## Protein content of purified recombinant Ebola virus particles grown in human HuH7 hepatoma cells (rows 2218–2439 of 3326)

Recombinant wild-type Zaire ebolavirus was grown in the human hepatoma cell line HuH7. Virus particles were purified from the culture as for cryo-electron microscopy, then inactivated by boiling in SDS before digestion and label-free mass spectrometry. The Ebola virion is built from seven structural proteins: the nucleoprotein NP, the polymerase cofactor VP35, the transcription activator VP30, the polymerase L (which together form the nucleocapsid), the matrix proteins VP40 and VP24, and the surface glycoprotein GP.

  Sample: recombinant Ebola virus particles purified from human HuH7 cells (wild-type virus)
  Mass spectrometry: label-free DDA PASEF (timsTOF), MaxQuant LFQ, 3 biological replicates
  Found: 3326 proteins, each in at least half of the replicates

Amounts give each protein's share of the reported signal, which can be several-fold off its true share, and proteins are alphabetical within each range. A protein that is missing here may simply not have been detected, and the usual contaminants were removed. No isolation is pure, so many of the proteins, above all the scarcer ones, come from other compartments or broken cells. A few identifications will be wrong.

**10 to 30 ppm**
AAK1 (AP2-associated protein kinase 1): usual location: cell membrane and membrane; AAMP (Angio-associated migratory cell protein): usual location: cell membrane and cytoplasm; AARS2 (Alanine--tRNA ligase, mitochondrial): usual location: mitochondrion; AATF (Protein AATF): usual location: nucleus and nucleolus; ABHD10 (Palmitoyl-protein thioesterase ABHD10, mitochondrial): usual location: mitochondrion; ACOT1/ACOT2 (Acyl-coenzyme A thioesterase 1): usual location: cytoplasm and cytosol; ADCY6 (Adenylate cyclase type 6): usual location: cell membrane and cell projection; AGFG1 (Arf-GAP domain and FG repeat-containing protein 1): usual location: nucleus and cytoplasmic vesicle; AJUBA (LIM domain-containing protein ajuba): usual location: cytoplasm and cytoskeleton.
AK6 (Adenylate kinase isoenzyme 6): usual location: cytoplasm and nucleus; ALG1 (Chitobiosyldiphosphodolichol beta-mannosyltransferase): usual location: endoplasmic reticulum; ANTXR2 (Anthrax toxin receptor 2): usual location: cell membrane and endoplasmic reticulum; ATG9A (Autophagy-related protein 9A): usual location: preautophagosomal structure membrane and cytoplasmic vesicle; ATP6V0A2 (V-type proton ATPase 116 kDa subunit a 2): usual location: cell membrane and endosome membrane; ATP6V1C1 (V-type proton ATPase subunit C 1): usual location: cytoplasmic vesicle and secretory vesicle; B4GALT4 (Beta-1,4-galactosyltransferase 4): usual location: Golgi and secreted; BLVRB (Flavin reductase (NADPH)): usual location: cytoplasm; BNIP1 (Vesicle transport protein SEC20): usual location: endoplasmic reticulum and mitochondrion.
BOLA2 (BolA-like protein 2): usual location: cytoplasm and nucleus; CAB39 (Calcium-binding protein 39): usual location: cytoplasm; CARM1 (Histone-arginine methyltransferase CARM1): usual location: nucleus and cytoplasm; CBR1 (Carbonyl reductase [NADPH] 1): usual location: cytoplasm; CDC23 (Cell division cycle protein 23 homolog); CDC45 (Cell division control protein 45 homolog): usual location: nucleus and chromosome; CDH1 (Cadherin-1): usual location: cell junction and adherens junction; CEP170 (Centrosomal protein of 170 kDa): usual location: cytoplasm and cytoskeleton; CGN (Cingulin): usual location: cell junction and tight junction.
CIP2A (Protein CIP2A): usual location: cytoplasm and chromosome; CISD2 (CDGSH iron-sulfur domain-containing protein 2): usual location: endoplasmic reticulum and mitochondrion; CLASP2 (CLIP-associating protein 2): usual location: cytoplasm and cytoskeleton; CLPTM1L (Lipid scramblase CLPTM1L): usual location: endoplasmic reticulum; CLPX (ATP-dependent clpX-like chaperone, mitochondrial): usual location: mitochondrion; CMAS (N-acylneuraminate cytidylyltransferase): usual location: nucleus; CNOT10 (CCR4-NOT transcription complex subunit 10): usual location: cytoplasm and nucleus; COPS2 (COP9 signalosome complex subunit 2): usual location: cytoplasm and nucleus; COPS6 (COP9 signalosome complex subunit 6): usual location: nucleus and cytoplasm.
COTL1 (Coactosin-like protein): usual location: cytoplasm and cytoskeleton; CP (Ceruloplasmin): usual location: secreted; CPSF3 (Cleavage and polyadenylation specificity factor subunit 3): usual location: nucleus; CSTF3 (Cleavage stimulation factor subunit 3): usual location: nucleus; CYB5R1 (NADH-cytochrome b5 reductase 1): usual location: membrane; DAAM1 (Disheveled-associated activator of morphogenesis 1): usual location: cytoplasm and cytoskeleton; DAP3 (Small ribosomal subunit protein mS29): usual location: mitochondrion; DCUN1D5 (DCN1-like protein 5): usual location: nucleus and cytoplasm; DDAH2 (Putative hydrolase DDAH2): usual location: cytoplasm and mitochondrion.
DDX24 (ATP-dependent RNA helicase DDX24): usual location: cytoplasm and nucleus; DDX55 (ATP-dependent RNA helicase DDX55): usual location: nucleus and nucleoplasm; DIPK2A (Divergent protein kinase domain 2A): usual location: cytoplasmic vesicle and copi-coated vesicle; DPF2 (Zinc finger protein ubi-d4): usual location: nucleus and cytoplasm; DPP9 (Dipeptidyl peptidase 9): usual location: cytoplasm and cytosol; DUS2 (tRNA-dihydrouridine(20) synthase [NAD(P)+]-like): usual location: cytoplasm and endoplasmic reticulum; EDC3 (Enhancer of mRNA-decapping protein 3): usual location: cytoplasm and p-body; EEFSEC (Selenocysteine-specific elongation factor): usual location: cytoplasm and nucleus; EHHADH (Peroxisomal bifunctional enzyme): usual location: peroxisome.
EIF2D (Eukaryotic translation initiation factor 2D): usual location: cytoplasm; EIF3J (Eukaryotic translation initiation factor 3 subunit J): usual location: cytoplasm; ELP3 (Elongator complex protein 3): usual location: cytoplasm and nucleus; EPB41 (Protein 4.1): usual location: cytoplasm and cytoskeleton; EPPK1 (Epiplakin): usual location: cytoplasm and cytoskeleton; EPS8L2 (Epidermal growth factor receptor kinase substrate 8-like protein 2): usual location: cytoplasm and cell projection; ERAL1 (GTPase Era, mitochondrial): usual location: mitochondrion; ERG28 (Ergosterol biosynthetic protein 28 homolog): usual location: endoplasmic reticulum; ERGIC2 (Endoplasmic reticulum-Golgi intermediate compartment protein 2): usual location: endoplasmic reticulum and Golgi.
ERGIC3 (Endoplasmic reticulum-Golgi intermediate compartment protein 3): usual location: endoplasmic reticulum and Golgi; ESF1 (ESF1 homolog): usual location: nucleus and nucleolus; ESYT2 (Extended synaptotagmin-2): usual location: cell membrane and endoplasmic reticulum; EXOSC7 (Exosome complex component RRP42): usual location: nucleus and nucleolus; EXOSC9 (Exosome complex component RRP45): usual location: cytoplasm and nucleus; EXTL2 (Exostosin-like 2): usual location: endoplasmic reticulum and secreted; FIP1L1 (Pre-mRNA 3'-end-processing factor FIP1): usual location: nucleus; FOCAD (Focadhesin): usual location: cell junction and focal adhesion; GATAD2B (Transcriptional repressor p66-beta): usual location: nucleus and chromosome.
GBA1 (Lysosomal acid glucosylceramidase): usual location: lysosome; GEMIN6 (Gem-associated protein 6): usual location: nucleus and nucleoplasm; GGA2 (ADP-ribosylation factor-binding protein GGA2): usual location: Golgi and endosome membrane; GIPC1 (PDZ domain-containing protein GIPC1): usual location: cytoplasm and membrane; GMPPB (Mannose-1-phosphate guanylyltransferase catalytic subunit beta): usual location: cytoplasm; GOLGA3 (Golgin subfamily A member 3): usual location: cytoplasm and Golgi; GOLM2 (Protein GOLM2): usual location: membrane; GOLPH3 (Golgi phosphoprotein 3): usual location: Golgi and mitochondrion; GPD2 (Glycerol-3-phosphate dehydrogenase, mitochondrial): usual location: mitochondrion.
HEATR1 (HEAT repeat-containing protein 1): usual location: nucleus and nucleolus; HEG1 (Protein HEG homolog 1): usual location: cell membrane and cell junction; HINT1 (Adenosine 5'-monophosphoramidase HINT1): usual location: cytoplasm and nucleus; HLA-A (HLA class I histocompatibility antigen, A alpha chain): usual location: cell membrane and endoplasmic reticulum; HNMT (Histamine N-methyltransferase): usual location: cytoplasm; HNRNPLL (Heterogeneous nuclear ribonucleoprotein L-like); HPRT1 (Hypoxanthine-guanine phosphoribosyltransferase): usual location: cytoplasm; INTS2 (Integrator complex subunit 2): usual location: nucleus and cytoplasm; IQSEC1 (IQ motif and SEC7 domain-containing protein 1): usual location: cytoplasm and nucleus.
ITGB3 (Integrin beta-3): usual location: cell membrane and cell projection; KDM1A (Lysine-specific histone demethylase 1A): usual location: nucleus and chromosome; KHNYN (Protein KHNYN); KIAA2013 (Uncharacterized protein KIAA2013): usual location: membrane; KIF15 (Kinesin-like protein KIF15): usual location: cytoplasm and cytoskeleton; KPNA4 (Importin subunit alpha-3): usual location: cytoplasm and nucleus; KPNA6/KPNA5 (Importin subunit alpha-7); LGALS3 (Galectin-3): usual location: cytoplasm and nucleus; LIMS1 (LIM and senescent cell antigen-like-containing domain protein 1): usual location: cell junction and focal adhesion.
LMF2 (Lipase maturation factor 2): usual location: endoplasmic reticulum; LNPEP (Leucyl-cystinyl aminopeptidase): usual location: cell membrane and secreted; LNPK (Endoplasmic reticulum junction formation protein lunapark): usual location: endoplasmic reticulum; LRWD1 (Leucine-rich repeat and WD repeat-containing protein 1): usual location: nucleus and chromosome; LTN1 (E3 ubiquitin-protein ligase listerin): usual location: cytoplasm and cytosol; MAD1L1 (Mitotic spindle assembly checkpoint protein MAD1): usual location: nucleus and chromosome; MAP3K20 (Mitogen-activated protein kinase kinase kinase 20): usual location: cytoplasm and nucleus; MCTS1 (Malignant T-cell-amplified sequence 1): usual location: cytoplasm; ME2 (NAD-dependent malic enzyme, mitochondrial): usual location: mitochondrion.
METTL1 (tRNA (guanine-N(7)-)-methyltransferase): usual location: nucleus; MOB4 (MOB-like protein phocein): usual location: cytoplasm and perinuclear region; MPHOSPH10 (U3 small nucleolar ribonucleoprotein protein MPP10): usual location: nucleus and nucleolus; MRE11 (Double-strand break repair protein MRE11): usual location: nucleus and chromosome; MRPL48 (Large ribosomal subunit protein mL48): usual location: mitochondrion; MRPL9 (Large ribosomal subunit protein bL9m): usual location: mitochondrion; MRPS22 (Small ribosomal subunit protein mS22): usual location: mitochondrion; MRPS23 (Small ribosomal subunit protein mS23): usual location: mitochondrion; MRPS25 (Small ribosomal subunit protein mS25): usual location: mitochondrion.
MTDH (Protein LYRIC): usual location: endoplasmic reticulum and nucleus; MTHFD2 (Bifunctional methylenetetrahydrofolate dehydrogenase/cyclohydrolase, mitochondrial): usual location: mitochondrion; MTMR14 (Phosphatidylinositol-3,5-bisphosphate 3-phosphatase MTMR14): usual location: cytoplasm; NAA40 (N-alpha-acetyltransferase 40): usual location: cytoplasm and nucleus; NAA50 (N-alpha-acetyltransferase 50): usual location: cytoplasm and nucleus; NAPRT (Nicotinate phosphoribosyltransferase): usual location: cytoplasm and cytosol; NCAPD3 (Condensin-2 complex subunit D3): usual location: nucleus; NELFA (Negative elongation factor A): usual location: nucleus; NELFCD (Negative elongation factor C/D): usual location: nucleus.
NOC4L (Nucleolar complex protein 4 homolog): usual location: nucleus and nucleolus; NOL6 (Nucleolar protein 6): usual location: nucleus and nucleolus; NOP9 (Nucleolar protein 9); NUBP2 (Cytosolic Fe-S cluster assembly factor NUBP2): usual location: nucleus and cytoplasm; NUP210 (Nuclear pore membrane glycoprotein 210): usual location: nucleus and nuclear pore complex; NUP43 (Nucleoporin Nup43): usual location: chromosome and centromere; NUTF2 (Nuclear transport factor 2): usual location: cytoplasm and cytosol; OTUB1 (Ubiquitin thioesterase OTUB1): usual location: cytoplasm; P3H1 (Prolyl 3-hydroxylase 1): usual location: endoplasmic reticulum and secreted.
PAPSS2 (Bifunctional 3'-phosphoadenosine 5'-phosphosulfate synthase 2); PAWR (PRKC apoptosis WT1 regulator protein): usual location: cytoplasm and nucleus; PDCD4 (Programmed cell death protein 4): usual location: nucleus and cytoplasm; PDXK (Pyridoxal kinase): usual location: cytoplasm and cytosol; PECR (Peroxisomal trans-2-enoyl-CoA reductase): usual location: peroxisome; PGM1 (Phosphoglucomutase-1): usual location: cytoplasm; PIK3C2A (Phosphatidylinositol 4-phosphate 3-kinase C2 domain-containing subunit alpha): usual location: cell membrane and cytoplasmic vesicle; PIP4K2A (Phosphatidylinositol 5-phosphate 4-kinase type-2 alpha): usual location: cell membrane and nucleus; PIP4P1 (Type 1 phosphatidylinositol 4,5-bisphosphate 4-phosphatase): usual location: late endosome membrane and lysosome.
PITPNB (Phosphatidylinositol transfer protein beta isoform): usual location: Golgi and endoplasmic reticulum; PMPCA (Mitochondrial-processing peptidase subunit alpha): usual location: mitochondrion; PNP (Purine nucleoside phosphorylase): usual location: cytoplasm; POLR1A (DNA-directed RNA polymerase I subunit RPA1): usual location: nucleus and nucleolus; POLR3B (DNA-directed RNA polymerase III subunit RPC2): usual location: nucleus and cytoplasm; PPID (Peptidyl-prolyl cis-trans isomerase D): usual location: cytoplasm and nucleus; PPIG (Peptidyl-prolyl cis-trans isomerase G): usual location: nucleus; PPIP5K2 (Inositol hexakisphosphate and diphosphoinositol-pentakisphosphate kinase 2): usual location: cytoplasm and cytosol; PPP1R13L (RelA-associated inhibitor): usual location: cytoplasm and nucleus.
PPP2R5C (Serine/threonine-protein phosphatase 2A 56 kDa regulatory subunit gamma isoform): usual location: nucleus and chromosome; PRKAB1 (5'-AMP-activated protein kinase subunit beta-1); PRKD1 (Serine/threonine-protein kinase D1): usual location: cytoplasm and cell membrane; PSPH (Phosphoserine phosphatase): usual location: cytoplasm and cytosol; PTDSS1 (Phosphatidylserine synthase 1): usual location: endoplasmic reticulum; PTP4A1/PTP4A2 (Protein tyrosine phosphatase type IVA 1): usual location: cell membrane and early endosome; PTPN2 (Tyrosine-protein phosphatase non-receptor type 2): usual location: endoplasmic reticulum and nucleus; PYM1 (Partner of Y14 and mago): usual location: cytoplasm and nucleus; QSOX2 (Sulfhydryl oxidase 2): usual location: membrane and secreted.
RAB22A (Ras-related protein Rab-22A): usual location: endosome membrane and cell membrane; RABGAP1 (Rab GTPase-activating protein 1): usual location: cytoplasm and cytosol; RBM8A (RNA-binding protein 8A): usual location: nucleus and cytoplasm; REPIN1 (DNA-binding protein REPIN1): usual location: nucleus and cytoplasm; RFC1 (Replication factor C subunit 1): usual location: nucleus; RFC3 (Replication factor C subunit 3): usual location: nucleus; RHPN2 (Rhophilin-2): usual location: cytoplasm and perinuclear region; SART1 (U4/U6.U5 tri-snRNP-associated protein 1): usual location: nucleus; SERPINB1 (Leukocyte elastase inhibitor): usual location: secreted and cytoplasm.
SF1 (Splicing factor 1): usual location: nucleus; SLC25A20 (Mitochondrial carnitine/acylcarnitine carrier protein): usual location: mitochondrion; SLC33A1 (Acetyl-coenzyme A transporter 1): usual location: endoplasmic reticulum; SLC43A1 (Large neutral amino acids transporter small subunit 3): usual location: cell membrane and apical cell membrane; SLC7A6 (Y+L amino acid transporter 2): usual location: cell membrane; SMPDL3B (Acid sphingomyelinase-like phosphodiesterase 3b): usual location: secreted and cell membrane; SMTN (Smoothelin): usual location: cytoplasm and cytoskeleton; SNW1 (SNW domain-containing protein 1): usual location: nucleus; SPAG5 (Sperm-associated antigen 5): usual location: cytoplasm and cytoskeleton.
SRPK2 (SRSF protein kinase 2): usual location: cytoplasm and nucleus; SRSF5 (Serine/arginine-rich splicing factor 5): usual location: nucleus; ST6GAL1 (Beta-galactoside alpha-2,6-sialyltransferase 1): usual location: Golgi and secreted; SULT1C4 (Sulfotransferase 1C4): usual location: cytoplasm and cytosol; SYMPK (Symplekin): usual location: cytoplasm and cytoskeleton; SYNGR2 (Synaptogyrin-2): usual location: cytoplasmic vesicle membrane and cytoplasmic vesicle; TAB3 (TGF-beta-activated kinase 1 and MAP3K7-binding protein 3); TACC1 (Transforming acidic coiled-coil-containing protein 1): usual location: cytoplasm and nucleus; TARS2 (Threonine--tRNA ligase, mitochondrial): usual location: mitochondrion.
TCERG1 (Transcription elongation regulator 1): usual location: nucleus; THOC5 (THO complex subunit 5): usual location: nucleus and cytoplasm; TMEM214 (Transmembrane protein 214): usual location: endoplasmic reticulum; TMOD3 (Tropomodulin-3): usual location: cytoplasm and cytoskeleton; TMT1B (Thiol S-methyltransferase TMT1B): usual location: endoplasmic reticulum and lipid droplet; TNFRSF10B (Tumor necrosis factor receptor superfamily member 10B): usual location: membrane; TNKS1BP1 (182 kDa tankyrase-1-binding protein): usual location: nucleus and cytoplasm; TOR1A (Torsin-1A): usual location: endoplasmic reticulum and nucleus; TRAF2 (TNF receptor-associated factor 2): usual location: cytoplasm.
TRIM25 (E3 ubiquitin/ISG15 ligase TRIM25): usual location: cytoplasm and stress granule; TRIP10 (Cdc42-interacting protein 4): usual location: cytoplasm and cytoskeleton; TTI1 (TELO2-interacting protein 1 homolog): usual location: cytoplasm; TTYH3 (Protein tweety homolog 3): usual location: cell membrane; TUBB3 (Tubulin beta-3 chain): usual location: cytoplasm and cytoskeleton; TUBB4A (Tubulin beta-4A chain): usual location: cytoplasm and cytoskeleton; TUBGCP3 (Gamma-tubulin complex component 3): usual location: cytoplasm and cytoskeleton; UBE2K (Ubiquitin-conjugating enzyme E2 K): usual location: cytoplasm; UBP1 (Upstream-binding protein 1): usual location: nucleus.
UBQLN4 (Ubiquilin-4): usual location: nucleus and cytoplasm; UTP15 (U3 small nucleolar RNA-associated protein 15 homolog): usual location: nucleus and nucleolus; UTP6 (U3 small nucleolar RNA-associated protein 6 homolog): usual location: nucleus and nucleolus; VBP1 (Prefoldin subunit 3): usual location: cytoplasm and nucleus; VKORC1L1 (Vitamin K epoxide reductase complex subunit 1-like protein 1): usual location: endoplasmic reticulum; VPS36 (Vacuolar protein-sorting-associated protein 36): usual location: cytoplasm and endosome; WARS1 (Tryptophan--tRNA ligase, cytoplasmic): usual location: cytoplasm; WDR36 (WD repeat-containing protein 36): usual location: nucleus and nucleolus; WWP1 (NEDD4-like E3 ubiquitin-protein ligase WWP1): usual location: cytoplasm and cell membrane.
YARS2 (Tyrosine--tRNA ligase, mitochondrial): usual location: mitochondrion; YIPF5 (Protein YIPF5): usual location: endoplasmic reticulum and Golgi; YKT6 (Synaptobrevin homolog YKT6): usual location: cytoplasm and cytosol; ZCCHC3 (Zinc finger CCHC domain-containing protein 3): usual location: cytoplasm; ZDHHC20 (Palmitoyltransferase ZDHHC20): usual location: Golgi and cell membrane; ZYX (Zyxin): usual location: cytoplasm and cytoskeleton.